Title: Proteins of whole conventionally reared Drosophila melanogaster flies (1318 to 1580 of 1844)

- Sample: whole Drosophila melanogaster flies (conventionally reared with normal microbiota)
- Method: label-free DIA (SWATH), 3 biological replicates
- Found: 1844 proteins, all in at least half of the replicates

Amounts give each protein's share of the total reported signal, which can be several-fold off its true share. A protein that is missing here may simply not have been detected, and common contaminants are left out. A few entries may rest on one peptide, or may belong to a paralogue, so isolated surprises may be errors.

1318. Proteasome assembly chaperone 1 (PSMG1): 23 ppm
1319. Cytochrome b5-related protein (Cyt-b5-r): 23 ppm
1320. Lipocln_cytosolic_FA-bd_dom domain-containing protein (NLaz): 23 ppm
1321. Lipid storage droplets surface-binding protein 2 (Lsd-2): 23 ppm
1322. 26-29kD-proteinase (26-29-p): 23 ppm
1323. Mitochondrial potassium channel ATP-binding subunit (Dmel\CG1824): 23 ppm
1324. Transport and Golgi organization protein 1 (Tango1): 23 ppm
1325. CHK domain-containing protein (Dmel\CG2004): 23 ppm
1326. CHK domain-containing protein (Dmel\CG1561): 23 ppm, detected in 2 of 3
1327. Dynein light chain 2, cytoplasmic (Cdlc2/ctp): 23 ppm
1328. Trypsin beta (betaTry): 23 ppm
1329. 40S ribosomal protein S30 (RpS30): 23 ppm
1330. Adenosylhomocysteinase-like 1 (AhcyL1): 23 ppm
1331. Kismet, isoform C (kis): 23 ppm
1332. Phenylalanine--tRNA ligase beta subunit (beta-PheRS): 23 ppm
1333. Acireductone dioxygenase (Adi1): 23 ppm
1334. Pyridoxal 5'-phosphate synthase (sgll): 23 ppm
1335. Probable methylthioribulose-1-phosphate dehydratase (CG11134): 23 ppm
1336. Nuclear pore glycoprotein p62 (Nup62): 23 ppm
1337. 3',5'-cyclic-AMP phosphodiesterase, isoform I (dnc): 23 ppm
1338. Aldose 1-epimerase (Dmel\CG10467): 22 ppm
1339. Solute carrier family 35 member B1 homolog (meigo): 22 ppm
1340. FI17342p1 (Dmel\CG16772): 22 ppm
1341. Protein outspread (osp): 22 ppm
1342. Pyrroline-5-carboxylate reductase (P5cr-2): 22 ppm
1343. ABC transporter domain-containing protein (snu): 22 ppm
1344. Beta-alanyl-bioamine nonribosomal peptide synthetase ebony (e): 22 ppm
1345. EG:BACR19J1.2 protein (Dmel\CG5254): 22 ppm
1346. FAA_hydrolase domain-containing protein (Dmel\CG5793): 22 ppm
1347. Distracted, isoform B (dsd): 22 ppm
1348. Sodium chloride cotransporter 69, isoform E (Ncc69): 22 ppm
1349. SCP domain-containing protein (Dmel\CG6628): 22 ppm
1350. EF-hand domain-containing protein (Dmel\CG17271): 22 ppm
1351. Eye-specific diacylglycerol kinase (rdgA): 22 ppm
1352. NPC intracellular cholesterol transporter 2 homolog a (Npc2a): 22 ppm
1353. CCHC-type zinc finger nucleic acid binding protein (CNBP): 22 ppm
1354. ACB domain-containing protein (Acbp3): 21 ppm, detected in 2 of 3
1355. C-type lectin domain-containing protein (Dmel\CG4115): 21 ppm
1356. Peptidase_M14 domain-containing protein (Dmel\CG8539): 21 ppm
1357. Peptidase S1 domain-containing protein (Dmel\CG8586): 21 ppm
1358. 1-phosphatidylinositol 4,5-bisphosphate phosphodiesterase (norpA): 21 ppm
1359. Ras-related protein Rab7 (Rab7): 21 ppm
1360. Protein yellow (yellow-c): 21 ppm
1361. Accessory gland protein Acp32CD (Acp32CD): 21 ppm
1362. Translocon-associated protein subunit beta (SsRbeta): 21 ppm, detected in 2 of 3
1363. Calpain-A (CalpA): 21 ppm
1364. Secretory 22, isoform B (Sec22): 21 ppm
1365. Protein sly1 homolog (Slh): 21 ppm
1366. Uncharacterized protein, isoform C (Dmel\CG8547): 21 ppm
1367. Glutathione S transferase E13, isoform A (GstE13): 21 ppm
1368. Thioredoxin domain-containing protein (mtr): 20 ppm, detected in 2 of 3
1369. Protein quiver (Dmel\CG14275): 20 ppm
1370. AT08565p (Txl): 20 ppm
1371. Angiotensin-converting enzyme (Ance): 20 ppm
1372. Bicaudal D-related protein homolog (BicDR): 20 ppm
1373. Copper transporter (Ctr1B): 20 ppm
1374. 26S proteasome non-ATPase regulatory subunit 9 (CG9588): 20 ppm
1375. Signal recognition particle receptor subunit alpha homolog (SrpRalpha): 20 ppm
1376. Cysteinylglycine-S-conjugate dipeptidase (loopin-1): 20 ppm
1377. F-actin-capping protein subunit alpha (cpa): 20 ppm
1378. Nuclear protein localization protein 4 homolog (Npl4): 20 ppm
1379. Fasciclin-2 (Fas2): 20 ppm
1380. Glutathione synthetase (Gss2): 20 ppm
1381. Eukaryotic translation initiation factor 3 subunit M (eIF3m): 20 ppm, detected in 2 of 3
1382. SD19268p (Dmel\CG8778): 20 ppm
1383. Alpha-galactosidase (Dmel\CG7997): 20 ppm
1384. GH07340p (Dmel\CG7556): 20 ppm
1385. Gal_mutarotas_2 domain-containing protein (GCS2alpha): 19 ppm
1386. Collagen alpha-1(IV) chain (Col4a1): 19 ppm
1387. Antdh (antdh): 19 ppm
1388. RH72958p (Dmel\CG2076): 19 ppm
1389. Phospholipid scramblase (scramb2): 19 ppm, detected in 2 of 3
1390. DUF4781 domain-containing protein (pst): 19 ppm
1391. Inositol oxygenase (Dmel\CG6910): 19 ppm
1392. Isoleucyl-tRNA synthetase (IleRS): 19 ppm
1393. PP28 domain-containing protein (Dmel\CG11444): 19 ppm
1394. Chromatin assembly factor 1 p55 subunit (Caf1-55): 19 ppm
1395. FI23714p1 (Nrd1): 19 ppm
1396. Importin N-terminal domain-containing protein (msk): 19 ppm
1397. Flotillin-2 (Flo2): 19 ppm
1398. Oligopeptide transporter 1 (CG32780): 19 ppm
1399. Fibrinogen C-terminal domain-containing protein (AAF47782): 19 ppm
1400. GM03767p (mRpL12): 19 ppm
1401. Guanine deaminase (DhpD): 19 ppm
1402. HABP4_PAI-RBP1 domain-containing protein (vig2): 18 ppm
1403. Mitochondrial import inner membrane translocase subunit Tim8 (Tim8): 18 ppm
1404. Serine/threonine-protein phosphatase 4 catalytic subunit (Pp4-19C): 18 ppm
1405. Glutathione S transferase D9, isoform A (GstD9): 18 ppm
1406. Ubiquitin carboxyl-terminal hydrolase 7 (Usp7): 18 ppm
1407. Peptidase S1 domain-containing protein (yip7): 18 ppm
1408. U1 small nuclear ribonucleoprotein 70 kDa (snRNP-U1-70K): 18 ppm
1409. Cytokine-like nuclear factor N-PAC (Ndf): 18 ppm
1410. Proteasomal ubiquitin receptor ADRM1 homolog (Rpn13): 18 ppm
1411. V-type proton ATPase subunit a (Vha100-1): 18 ppm
1412. Opsin Rh1 (ninaE): 18 ppm
1413. LD44762p (Rab8): 18 ppm
1414. PlsC domain-containing protein (mino): 18 ppm
1415. Serine/threonine-protein kinase Wnk (Wnk): 18 ppm, detected in 2 of 3
1416. Protein SEC13 homolog (Sec13): 18 ppm
1417. C-type lectin domain-containing protein (slf): 18 ppm
1418. IP10836p (BG:DS07486.5): 18 ppm, detected in 2 of 3
1419. ADH_N domain-containing protein (anon-WO0140519.33): 17 ppm
1420. E3 UFM1-protein ligase 1 homolog (Ufl1): 17 ppm
1421. Vesicular acetylcholine transporter (VAChT): 17 ppm
1422. Ribose-5-phosphate isomerase (Rpi): 17 ppm
1423. Probable cytochrome P450 12b2, mitochondrial (Cyp12b2): 17 ppm
1424. Surfeit locus protein 4 homolog (Surf4): 17 ppm, detected in 2 of 3
1425. DNA topoisomerase 2 (Top2): 17 ppm
1426. Eukaryotic translation initiation factor 5B (eIF5B): 17 ppm
1427. GEO08456p1 (Dmel\CG30373): 17 ppm, detected in 2 of 3
1428. Protein kinase domain-containing protein (gish): 17 ppm
1429. Claret, isoform A (ca): 17 ppm, detected in 2 of 3
1430. Importin subunit alpha (Kap-alpha3): 17 ppm
1431. FI08349p (BcDNA:AT30027): 17 ppm
1432. AT13091p (rngo): 17 ppm
1433. Calponin-homology (CH) domain-containing protein (EG:118B3.2): 17 ppm, detected in 2 of 3
1434. Eukaryotic translation initiation factor 3 subunit L (eIF3l): 17 ppm
1435. Carbonic anhydrase (CAH1): 16 ppm
1436. Peptide deformylase (Dmel\CG31373): 16 ppm
1437. Flavin-containing monooxygenase (Fmo-1): 16 ppm, detected in 2 of 3
1438. LD21067p (PAPLA1): 16 ppm
1439. GH09802p (MESK2): 16 ppm
1440. RE48687p (Dmel\CG13284): 16 ppm
1441. Cytochrome b561 domain-containing protein (nemy): 16 ppm, detected in 2 of 3
1442. Isochorismatase domain-containing protein (Dmel\CG3663): 16 ppm, detected in 2 of 3
1443. Arylalkylamine N-acetyltransferase-like 7, isoform A (AANATL7): 16 ppm
1444. Transmembrane protein 35A (BEST:CK00246): 16 ppm, detected in 2 of 3
1445. NSFL1 cofactor p47 (p47): 16 ppm
1446. CRAL-TRIO domain-containing protein (CG10727): 16 ppm, detected in 2 of 3
1447. ClpX-type ZB domain-containing protein (ClpX): 16 ppm
1448. ER membrane protein complex subunit 3 (EMC3): 16 ppm
1449. Haloacid dehalogenase-like hydrolase domain-containing protein 2 (15010468): 16 ppm
1450. Hydroxymethylbilane hydrolyase [cyclizing] (Uros1): 16 ppm
1451. Sacchrp_dh_NADP domain-containing protein (Sccpdh1): 16 ppm
1452. 2-hydroxyacyl-CoA lyase (Hacl): 16 ppm
1453. H/ACA ribonucleoprotein complex subunit 1 (Gar1): 16 ppm
1454. Aminopeptidase (CG5839): 16 ppm
1455. Carbonic anhydrase (CAH7): 16 ppm
1456. Uncharacterized protein, isoform E (CG10020): 16 ppm
1457. Calcium uniporter protein, mitochondrial (MCU): 15 ppm
1458. Secretory 24CD, isoform C (Sec24CD): 15 ppm
1459. Na_H_Exchanger domain-containing protein (Nha1): 15 ppm
1460. Uncharacterized protein, isoform T (10737): 15 ppm
1461. Eukaryotic translation initiation factor 3 subunit K (eIF3k): 15 ppm
1462. GH04942p (nahoda): 15 ppm
1463. Ubiquitin-conjugating enzyme E2-22 kDa (Ubc4): 15 ppm, detected in 2 of 3
1464. ABC transporter domain-containing protein (Dmel\CG3164): 15 ppm
1465. Cuticular protein 67B (Cpr67B): 15 ppm
1466. Dynamin-1-like protein (Drp1): 15 ppm
1467. Microsomal prostaglandin E synthase 2 (Su(P)): 15 ppm
1468. T-complex protein 1 subunit delta (CCT4): 15 ppm
1469. Moesin/ezrin/radixin homolog 1 (Cdep): 15 ppm, detected in 2 of 3
1470. Sulfhydryl oxidase (Qsox1): 15 ppm, detected in 2 of 3
1471. Fatty acyl-CoA reductase (Dmel\CG17562): 15 ppm
1472. PKS_ER domain-containing protein (Drat): 15 ppm
1473. Heat shock protein 23 (Hsp23): 15 ppm
1474. GCS light chain (Gclm): 15 ppm
1475. GH09530p (Mnr): 15 ppm
1476. Tryptophanyl-tRNA synthetase (TrpRS-m): 15 ppm
1477. Ion transport peptide, isoform C (ITP): 15 ppm
1478. Obg-like ATPase 1 (CG1354): 14 ppm
1479. 26S proteasome non-ATPase regulatory subunit 8 (Rpn12): 14 ppm
1480. Protein transport protein SEC23 (Sec23): 14 ppm
1481. Heterogeneous nuclear ribonucleoprotein 27C (Hrb27C): 14 ppm
1482. FI09204p (BcDNA:RH70154): 14 ppm
1483. FI03495p (Tom70): 14 ppm
1484. Maltase A3 (Mal-A3): 14 ppm
1485. WD_REPEATS_REGION domain-containing protein (Dmel\CG3909): 14 ppm
1486. GH07914p (BG:DS00941.11): 14 ppm
1487. Protein eyes shut (eys): 14 ppm
1488. Glycogenin, isoform E (Gyg): 14 ppm
1489. Menage a trois, isoform A (metro): 14 ppm
1490. UPF0729 protein CG18508 (CG18508): 14 ppm
1491. GLTP domain-containing protein (Dmel\CG30392): 14 ppm
1492. NECAP-like protein CG9132 (CG9132): 14 ppm
1493. LP03547p (Srlp): 14 ppm
1494. CD109 antigen (Tep2): 14 ppm
1495. Nucleobindin 1 (NUCB1): 14 ppm
1496. LD44221p (CG11005): 14 ppm
1497. CHK domain-containing protein (JhI-26): 14 ppm
1498. Phosphoacetylglucosamine mutase (nst): 14 ppm
1499. Pre-mRNA-splicing factor CWC22 homolog (ncm): 14 ppm, detected in 2 of 3
1500. GH06435p (Dmel\CG5089): 14 ppm
1501. La protein homolog (La): 13 ppm
1502. Signal recognition particle subunit SRP68 (Srp68): 13 ppm
1503. Eukaryotic translation initiation factor 3 subunit F-1 (eIF3f1): 13 ppm
1504. NADH dehydrogenase [ubiquinone] 1 alpha subcomplex assembly factor 4 (NdufAF4): 13 ppm
1505. Uracil-DNA degrading factor, isoform B (Ude): 13 ppm
1506. Methionine--tRNA ligase, cytoplasmic (MetRS): 13 ppm
1507. Formin-like protein (Frl): 13 ppm
1508. Probable cytochrome P450 4d21 (Cyp4d21): 13 ppm
1509. Synaptobrevin (Syb): 13 ppm
1510. Integrin beta-PS (mys): 13 ppm
1511. Amidase domain-containing protein (Dmel\CG8839): 13 ppm
1512. Eukaryotic translation initiation factor 3 subunit D-1 (eIF3d1): 13 ppm
1513. GH09380p1 (Dmel\CG42376): 13 ppm
1514. Complex I-B14.7 (ND-B14.7): 13 ppm
1515. GH14779p (Dmel\CG7054): 13 ppm
1516. Salivary glue protein Sgs-8 (Sgs8): 13 ppm
1517. GH22266p (Dmel\CG13907): 13 ppm
1518. Flotillin-1 (Flo1): 13 ppm, detected in 2 of 3
1519. UPAR/Ly6 domain-containing protein cold (cold): 13 ppm
1520. Profilin (chic): 13 ppm
1521. UPAR/Ly6 domain-containing protein crim (crim): 13 ppm
1522. Equilibrative nucleoside transporter 2, isoform A (Ent2): 12 ppm
1523. Protein no-on-transient A (nonA): 12 ppm
1524. Uncoordinated 115a, isoform B (Unc-115a): 12 ppm
1525. ER membrane protein complex subunit 4 (EMC4): 12 ppm
1526. UDP-glucuronosyltransferase (Ugt35B1): 12 ppm
1527. MFS_1_like domain-containing protein (jef): 12 ppm, detected in 2 of 3
1528. Oxysterol-binding protein (Osbp): 12 ppm
1529. Coiled-coil domain-containing protein 130 homolog (CG15084): 12 ppm, detected in 2 of 3
1530. MIP17260p (Prip): 12 ppm
1531. Transmembrane 9 superfamily member (TM9SF4): 12 ppm, detected in 2 of 3
1532. Coiled-coil domain-containing protein 58 (Ccdc58): 12 ppm
1533. Dynactin subunit 1 (DCTN1-p150): 12 ppm
1534. Secretory 24AB, isoform A (Sec24AB): 12 ppm
1535. Mitoferrin (mfrn): 12 ppm, detected in 2 of 3
1536. Pribosyltran_N domain-containing protein (Dmel\CG2246): 12 ppm
1537. Putative odorant receptor 59c (Or59c): 12 ppm, detected in 2 of 3
1538. Uncharacterized protein, isoform A (Dmel\CG31086): 12 ppm
1539. E3 ubiquitin-protein ligase hyd (hyd): 12 ppm, detected in 2 of 3
1540. Thioredoxin domain-containing protein (Jafrac2): 12 ppm
1541. AA_TRNA_LIGASE_II domain-containing protein (AspRS-m): 12 ppm, detected in 2 of 3
1542. LD34461p (Tom20): 11 ppm
1543. Importin subunit beta (Fs(2)Ket): 11 ppm
1544. Chitinase-like protein Idgf3 (Idgf3): 11 ppm
1545. Serine protease inhibitor 88Ea (Spn88Ea): 11 ppm
1546. SCP domain-containing protein (Dmel\CG17575): 11 ppm
1547. Elongator complex protein 4 (Elp4): 11 ppm
1548. Sex-regulated protein janus-B (ocn): 11 ppm
1549. Probable cytochrome P450 12e1, mitochondrial (Cyp12e1): 11 ppm
1550. Mitochondrial ribosomal protein L38 (mRpL38): 11 ppm
1551. Protein-serine/threonine phosphatase (PpD3): 11 ppm
1552. 3-dehydrosphinganine reductase (Kdsr): 11 ppm, detected in 2 of 3
1553. DUF753 domain-containing protein (Dmel\CG4377): 11 ppm
1554. Cation-transporting ATPase (Dmel\CG6230): 11 ppm
1555. Probable cytochrome P450 313a1 (Cyp313a1): 11 ppm, detected in 2 of 3
1556. ATP synthase subunit (ATPsynGL): 10 ppm
1557. GH06388p (gh18008): 10 ppm
1558. HDC11369 (Dmel\CG33290): 10 ppm
1559. Phosphotriesterase-related protein (CG18473): 10 ppm
1560. Protein lin-7 homolog (veli): 10 ppm
1561. Glutathione S transferase T3, isoform B (GstT3): 10 ppm, detected in 2 of 3
1562. WAP domain-containing protein (Dmel\CG30197): 10 ppm, detected in 2 of 3
1563. Succinate--CoA ligase (ScsbetaG): 10 ppm
1564. HL01444p (NimB2): 10 ppm
1565. Endophilin-A (EndoB): 10 ppm
1566. Beta_elim_lyase domain-containing protein (Dmel\CG10184): 10 ppm, detected in 2 of 3
1567. Transcription-associated protein 1 (Nipped-A): 10 ppm, detected in 2 of 3
1568. MFS domain-containing protein (CG8054): 10 ppm
1569. Translocating chain-associated membrane protein (TRAM): 10 ppm
1570. AMP_N domain-containing protein (Dip-C): 10 ppm
1571. Peptidase S1 domain-containing protein (Dmel\CG31205): 10 ppm
1572. Lipase domain-containing protein (CT41369): 9.9 ppm
1573. PNP_UDP_1 domain-containing protein (Dmel\CG6330): 9.9 ppm
1574. Acyl-CoA synthetase X3 (Acsx3): 9.8 ppm
1575. DUF2012 domain-containing protein (EMC7): 9.8 ppm
1576. Glutamine-dependent NAD(+) synthetase (Nadsyn): 9.7 ppm, detected in 2 of 3
1577. Inactive selenide, water dikinase-like protein (Sps1): 9.6 ppm
1578. Signal peptidase complex subunit 2 (Spase25): 9.5 ppm
1579. Cytoplasmic dynein 1 intermediate chain (sw): 9.5 ppm
1580. Diacylglycerol kinase (Dmel\CG31140): 9.5 ppm